**Homo sapiens TRIM36, E3 ubiquitin-protein ligase TRIM36 [Q9NQ86]**

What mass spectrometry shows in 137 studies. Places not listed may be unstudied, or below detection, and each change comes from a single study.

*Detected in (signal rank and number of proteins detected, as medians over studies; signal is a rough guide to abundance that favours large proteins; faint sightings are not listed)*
perirhinal cortex; #90 of 4900 (1 study)
prostate tumor orthograft (Homo sapiens with Mus musculus); #480 of 3000 (1 study)
testis; #890 of 5700 (1 study)
iPSC-derived midbrain progenitor cells; #1200 of 6700 (1 study)
sperm; #1100 of 4500 (6 studies, 560 to 1700)
iPSC-derived neuronal cells; #1600 of 7600 (1 study)
anterior lens capsule; #1400 of 5500 (1 study)
iPSC-derived neural cells; #1800 of 8300 (1 study)
prefrontal cortex; #1900 of 8500 (1 study)
induced neurons; #1800 of 6700 (4 studies, 1400 to 3000)
substantia nigra; #1600 of 5200 (1 study)
colon cancer cells; #1700 of 6100 (1 study)
iPSC-derived retinal pigment epithelium; #2000 of 7600 (1 study)
COR-L24 cells; #2300 of 8500 (1 study)
pluripotent stem cell-derived neurons; #1700 of 4100 (1 study)
LM2 cells; #2400 of 7400 (1 study)
cerebral cortex; #2200 of 5500 (4 studies, 1600 to 2400)
GSC456 glioblastoma stem cells; #2500 of 7000 (1 study)
iPSC-derived dopaminergic neurons; #2800 of 8800 (1 study)
white matter; #2200 of 5200 (2 studies, 1800 to 2500)
HFFF-TERT fibroblasts (Homo sapiens with Human betaherpesvirus 5); #2700 of 7800 (1 study)
hESC-derived organoids; #2600 of 7200 (1 study)
iPSC-derived cortical neurons; #2300 of 5500 (2 studies, 1400 to 3300)
iPSC-derived microglia; #2600 of 6700 (2 studies, 1900 to 3300)
midbrain organoids; #2200 of 4400 (2 studies, 1400 to 3000)
22Rv1 cells; #2400 of 5600 (4 studies, 1800 to 3200)
cerebral organoids; #2600 of 6100 (5 studies, 1600 to 4600)
iPSC-derived neurons; #2900 of 6900 (5 studies, 2000 to 4000)
cortical organoids; #2500 of 4900 (4 studies, 1900 to 2800)
neurons; #2700 of 5800 (1 study)
iPSC-derived macrophages; #3500 of 9100 (1 study)
medulloblastoma tumor; #3400 of 8300 (1 study)
CA1 region of hippocampus; #2700 of 5300 (1 study)
sensorimotor cortex; #2100 of 3200 (1 study)
middle temporal gyrus; #2100 of 3200 (1 study)
medulloblastoma; #3300 of 7700 (2 studies)
hippocampus; #2400 of 4200 (3 studies, 990 to 2500)
temporal cortex; #2600 of 4800 (2 studies, 2100 to 3200)
double-positive cells; #2900 of 5800 (1 study)
entorhinal cortex; #2700 of 4800 (1 study)
hippocampal graft (Homo sapiens with Mus musculus); #3500 of 7600 (1 study)
BT-474 cells; #2800 of 4800 (1 study)
prostate cancer organoids; #3500 of 7100 (1 study)
iPSC-derived midbrain dopaminergic neurons; #3400 of 6800 (2 studies, 3400 to 3500)
temporal lobe; #2600 of 3800 (1 study)
retinal pigment epithelium; #3800 of 7100 (1 study)
T47D cells; #3200 of 4800 (1 study)
THP-1 cells; #3500 of 5700 (2 studies, 2400 to 4600)
colorectal tumor; #4700 of 10000 (1 study)
Merkel cell carcinoma xenograft tumor (Homo sapiens with Mus musculus); #4800 of 11000 (1 study)
BT-549 cells; #3300 of 4800 (1 study)
VCaP cells; #3800 of 6300 (2 studies, 3700 to 3800)
KBM-7 cells; #4200 of 7500 (1 study)
telencephalic organoids; #3800 of 5900 (1 study)
embryonic stem cells; #4800 of 9300 (2 studies, 4500 to 5000)
stem cell-derived cerebral organoids; #3700 of 5600 (1 study)
THP-1 macrophages; #4200 of 7100 (1 study)
THP-1 macrophages (Homo sapiens with Vaccinia virus); #4200 of 7200 (1 study)
RKO cells; #4200 of 7000 (1 study)
SH-SY5Y cells; #4800 of 9400 (5 studies, 4000 to 6000)
iPSC-derived astrocytes (Homo sapiens with JC polyomavirus); #4500 of 7600 (1 study)
neural progenitor cells; #4400 of 6700 (2 studies, 3600 to 5200)
glioblastoma cells; #5000 of 8700 (2 studies, 3000 to 7000)
PC-3 cells; #4600 of 7000 (2 studies, 4200 to 5000)
induced pluripotent stem cells; #5100 of 8800 (4 studies, 4600 to 5800)
1321N1 cells; #5800 of 11000 (1 study)
colon organoids; #4600 of 6800 (1 study)
colon goblet cells; #4600 of 6800 (1 study)
LNCaP cells; #4900 of 7600 (2 studies, 4400 to 5400)
MCF7 cells; #5200 of 8400 (2 studies, 5200 to 5300)
NCI-H660 cells; #5600 of 9500 (1 study)
MDA-MB-231 cells; #5700 of 9500 (2 studies, 5600 to 5800)
prostate cancer cells; #5800 of 9600 (1 study)
embryoid bodies; #5000 of 7200 (1 study)
foreskin fibroblasts; #5600 of 9000 (1 study)
D283 Med cells; #5800 of 9600 (1 study)
microglia; #5100 of 7200 (1 study)
SW480 cells; #5300 of 7900 (1 study)
SW620 cells; #5300 of 7900 (1 study)
HCT116 cells; #5900 of 9000 (3 studies, 4600 to 6300)
HEK293 cells; #6200 of 9000 (3 studies, 5800 to 7300)
PSN1 cells; #6200 of 8900 (1 study)
Huh7 cells; #7200 of 11000 (1 study)
SK-MEL-28 cells; #7300 of 11000 (1 study)

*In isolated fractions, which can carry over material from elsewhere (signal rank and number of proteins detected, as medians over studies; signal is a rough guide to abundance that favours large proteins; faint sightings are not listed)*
brain, sarkosyl-insoluble fraction; #570 of 2500 (1 study)
brain white matter, myelin; #940 of 4600 (1 study)
angular gyrus, sarkosyl-insoluble fraction; #1600 of 7500 (1 study)

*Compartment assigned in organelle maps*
microtubule cytoskeleton; HEK293 cells

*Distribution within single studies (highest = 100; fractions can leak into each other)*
LCC2 cells 100, HCC1187 cells 59, BT-549 cells 52, MCF7 cells 42, down to SK-BR-3 cells 22
SUM149PT cells 100, T47D cells 85, MDA-MB-157 cells 65, BT-20 cells 65, down to HCC38 cells 37
SUM185PE cells 100, BT-549 cells 60, MDA-MB-231 cells 56, HCC2157 cells 53, down to MDA-MB-468 cells 32
CCRF-HSB-2 cells 100, CCRF-CEM cells 63, MOLT-16 cells 63, PF-382 cells 54, down to DND-41 cells 5
COR-L24 cells 100

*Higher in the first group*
prototypic OROV BeAn infection vs mock [brain organoids derived from human induced pluripotent stem cells]: 1.7-fold (n=3)
day 43 vs day 0 of differentiation [human cerebral organoids derived from stem cells]: 1.7-fold (n=4)
day 70 vs day 0 of differentiation [human cerebral organoids derived from stem cells]: 2.3-fold (n=4)
day 120 vs day 0 of differentiation [human cerebral organoids derived from stem cells]: 2.4-fold (n=4)
cortical organoids (IDMA medium) vs undifferentiated iPSCs [10-week cortical organoids differentiated from human induced pluripotent stem cells vs human induced pluripotent stem cells (UCLiOO017-A-1 line)]: 9.9-fold (n=3)
cortical organoids (BrainPhys medium) vs undifferentiated iPSCs [10-week cortical organoids differentiated from human induced pluripotent stem cells vs human induced pluripotent stem cells (UCLiOO017-A-1 line)]: 2.7-fold (n=3)
14 days of differentiation (PBS) vs undifferentiated [human neural stem cells differentiated in culture for 14 days vs human neural stem cells in culture]: 2.5-fold (n=3)
5 µM FRB44 vs untreated [patient-derived GNS166 glioma stem cells cultured as adherent neural stem cell cultures]: 1.6-fold (n=4)
5 µM FRB56 vs untreated [patient-derived GNS166 glioma stem cells cultured as adherent neural stem cell cultures]: 1.9-fold (n=4)
gefitinib-resistant HCC827/GR vs parental HCC827 [human HCC827 lung adenocarcinoma cells]: quantified only in GR resistant (n=3)
AOX expression in COX6B1 knockout vs COX6B1 knockout [human HEK293 cells]: 1.9-fold (n=3)
ATP5F1B knockout vs wild type [human HEK293 cells]: quantified only in ATP5F1B KO (n=3)
doxycycline-induced SPG7 E409Q vs uninduced (DMSO) [human HEK cells with inducible His-tagged SPG7]: 1.6-fold (n=5)
MLN4924 (2 µM, 24 h) vs DMSO [human HEK293T cells]: 1.5-fold (n=3)
chronic heat stress 39 °C for 4 days vs 37 °C, Hsp90β knockout [human HEK293T cells]: 1.9-fold (n=3)
Ngn2-induced neurons (18 days) vs hiPSCs [human hiPSC-derived Ngn2-induced neurons vs human hiPSCs]: 10-fold (n=2)
differentiation time point 10 vs time point 1 [human iPSC-derived NGN2-induced glutamatergic neurons]: 3.8-fold (n=2)
day 1 vs day 0 of neuronal differentiation [H9 human embryonic stem cells differentiating into induced neurons by NGN2 induction]: 2.2-fold (n=2)
day 2 vs day 0 of neuronal differentiation [H9 human embryonic stem cells differentiating into induced neurons by NGN2 induction]: 3.2-fold (n=2)
day 4 vs day 0 of neuronal differentiation [H9 human embryonic stem cells differentiating into induced neurons by NGN2 induction]: 3.8-fold (n=2)
day 6 vs day 0 of neuronal differentiation [H9 human embryonic stem cells differentiating into induced neurons by NGN2 induction]: 5-fold (n=2); this study has 3 more such comparisons
9 days of differentiation vs undifferentiated iPSCs [human iPSC-derived NGN2-induced glial-free excitatory neurons (igNeurons) differentiated from iPSCs]: 5.3-fold (n=3)
day 40 neurons vs undifferentiated iPSCs [human iPSC-derived NGN2-induced glial-free excitatory neurons (igNeurons) differentiated from iPSCs]: 7.1-fold (n=3)
day 7 of neuronal induction vs undifferentiated iPSCs [human iPSC-derived cells carrying doxycycline-inducible NGN2, cultured feeder-free]: 9.1-fold (n=3)
day 14 of neuronal induction vs undifferentiated iPSCs [human iPSC-derived cells carrying doxycycline-inducible NGN2, cultured feeder-free]: 9.4-fold (n=3)
iPSC 201B7 vs parental dermal fibroblasts [human induced pluripotent stem cells 201B7 vs human dermal fibroblasts HDF1388 in culture]: quantified only in iPSC (n=3)
day 3 of neuronal differentiation vs undifferentiated iPSCs [human KOLF2.1J iPSCs differentiated into neurons in culture]: 6.1-fold (n=5)
day 7 of neuronal differentiation vs undifferentiated iPSCs [human KOLF2.1J iPSCs differentiated into neurons in culture]: 9.7-fold (n=5)
day 10 of neuronal differentiation vs undifferentiated iPSCs [human KOLF2.1J iPSCs differentiated into neurons in culture]: 9.1-fold (n=5)
day 14 of neuronal differentiation vs undifferentiated iPSCs [human KOLF2.1J iPSCs differentiated into neurons in culture]: 8-fold (n=5); this study has 2 more such comparisons
day 4 of differentiation vs day 0 iPSCs [human Ff-I01 iPSCs differentiated into hepatocyte-like cells in 2D culture]: 1.8-fold (n=2)
erdafitinib-resistant vs parental [human JMSU1 bladder cancer cells]: 2.3-fold (n=3)
10 nM R1881 vs ethanol vehicle [human LNCaP cells grown in charcoal-stripped serum medium]: 1.8-fold (n=3)
large cell neuroendocrine carcinoma vs adenocarcinoma [early-stage non-small cell lung cancer tumours]: 1.7-fold (n=10)
STARD7 shRNA knockdown vs control shRNA [human MCF7 breast cancer cells]: 3.7-fold (n=3)
long-term estrogen-deprived (LTED) cells in their own estrogen-free medium vs parental cells in normal medium [human MCF7 breast cancer cells]: 1.5-fold (n=3)
differentiated vs undifferentiated, wild type [human SH-SY5Y neuroblastoma cells]: 3.7-fold (n=3)
FT671 vs DMSO, undifferentiated [human SH-SY5Y neuroblastoma cells]: 2.7-fold (n=3)
4 days vs 0 min of differentiation [human pluripotent stem cells differentiating into cerebral organoids]: 1.5-fold (n=4)
8 days vs 0 min of differentiation [human pluripotent stem cells differentiating into cerebral organoids]: 1.8-fold (n=4)
Sertoli cell only syndrome vs obstructive azoospermia with normal spermatogenesis [formalin-fixed paraffin-embedded testis biopsies from men with azoospermia]: 2.7-fold (n=9)

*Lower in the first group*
Torin vs untreated, in quintuple ER-phagy receptor knockout [day-12 induced neurons derived from human H9 embryonic stem cells]: 1.3-fold (n=3)
day 11 of differentiation vs day 0 iPSCs [human Ff-I01 iPSCs differentiated into hepatocyte-like cells in 2D culture]: 1.7-fold (n=3)
day 13 of differentiation vs day 0 iPSCs [human Ff-I01 iPSCs differentiated into hepatocyte-like cells in 2D culture]: 2.4-fold (n=3)
day 17 of differentiation vs day 0 iPSCs [human Ff-I01 iPSCs differentiated into hepatocyte-like cells in 2D culture]: 2.8-fold (n=2)
day 21 of differentiation vs day 0 iPSCs [human Ff-I01 iPSCs differentiated into hepatocyte-like cells in 2D culture]: 2.8-fold (n=3)
tamoxifen-resistant (TAMR) cells with 4-hydroxytamoxifen vs parental cells in normal medium [human MCF7 breast cancer cells]: 1.8-fold (n=3)
day 59 duct-like organoids vs day 13 pancreatic progenitors [pancreatic cells differentiated in vitro from human embryonic stem cell line HUES8]: 1.5-fold (n=3)
JNJ-64619178 plus indisulam (96 h) vs DMSO [human PSN1 pancreatic cancer cells]: 2.5-fold (n=8)
48 h after enzymatic dissociation vs undissociated monolayer [human induced pluripotent stem cell-derived retinal pigment epithelium monolayers]: 1.7-fold (n=3)
semantic dementia vs non-demented controls [laser-microdissected grey matter of temporal cortex from human post-mortem brain]: 2.1-fold (n=22)

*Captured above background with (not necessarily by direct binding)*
APEX2-ULK1 vs APEX2 alone, both with non-targeting siRNA [APEX2 proximity-labelling streptavidin pull-downs from human HEK293 Flp-In T-REx cells]: 3.6-fold (n=3)
anti-AAK1 IP from wild-type vs AAK1 knockout cells [anti-AAK1 immunoprecipitates from human hTERT RPE1 cells]: quantified only in wild-type IP (n=4)
APEX2-ULK1 wild type vs APEX2 alone, both tethered to mitochondria [APEX2 proximity-labelling streptavidin pull-downs from human U2OS Flp-In T-REx cells expressing mitochondria-anchored FRB-FIS1]: 4.8-fold (n=3)

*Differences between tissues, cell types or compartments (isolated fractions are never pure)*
foreskin fibroblasts vs H9 embryonic stem cells [Homo sapiens]: 1.5-fold lower (n=3)
neurites vs somata, wild-type ZNF804A [Homo sapiens iPSC-derived cortical neurons]: 2.2-fold higher (n=5)
hSYN1::dTomato+ neurons vs SOX2::EGFP+ progenitors at day 40 [Homo sapiens]: 1.5-fold higher (n=3)
hSYN1::dTomato+ neurons vs SOX2::EGFP+ progenitors at day 60 [Homo sapiens]: 1.3-fold higher (n=3)

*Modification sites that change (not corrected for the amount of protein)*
S87 phosphorylation (Q9NQ86): LB-100 (4 µM, 12 h) vs untreated [human SW-480 colorectal adenocarcinoma cells]: 1.6-fold higher (n=4)